== Xenopus laevis Small ribosomal subunit protein uS10 (rps20) ==

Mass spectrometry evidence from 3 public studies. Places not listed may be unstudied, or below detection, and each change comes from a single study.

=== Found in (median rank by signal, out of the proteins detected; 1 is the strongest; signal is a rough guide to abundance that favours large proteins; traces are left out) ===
- oocytes	rank 850 of 5100 (1 study)
- animal cap blastomeres	rank 380 of 740 (1 study)

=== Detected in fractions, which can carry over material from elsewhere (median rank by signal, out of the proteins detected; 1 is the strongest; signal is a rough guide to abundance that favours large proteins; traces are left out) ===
- egg extract, sucrose gradient fraction	rank 96 of 2000 (1 study)